Secreted protein (SCO7191), Streptomyces coelicolor

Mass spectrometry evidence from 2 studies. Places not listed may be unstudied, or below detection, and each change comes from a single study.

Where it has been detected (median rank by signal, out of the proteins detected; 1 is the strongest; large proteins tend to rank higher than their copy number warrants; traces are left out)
cultured cells; #690 of 1900 (2 studies, 330 to 1100)

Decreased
Streptomyces coelicolor colonies grown on SFM agar; strain 2H1I vs wild type: quantified only in Wild type (n=3)
Streptomyces coelicolor colonies grown on SFM agar; strain 8H1B vs wild type: 24-fold (n=3)
Streptomyces coelicolor colonies grown on SFM agar; strain 9H1A vs wild type: quantified only in Wild type (n=3)
Streptomyces coelicolor colonies grown on SFM agar; strain 9H1B vs wild type: quantified only in Wild type (n=3)